**TG O-16:0_14:0_16:0**

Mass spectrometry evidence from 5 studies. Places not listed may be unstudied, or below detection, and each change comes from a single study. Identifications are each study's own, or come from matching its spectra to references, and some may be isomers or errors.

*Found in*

HEK293 cells (Homo sapiens)  1 study
22Rv1 cells (Homo sapiens)  1 study
bone (Homo sapiens)  1 study
MIA PaCa-2 cells (Homo sapiens)  1 study
CD8+ T cells (Mus musculus)  1 study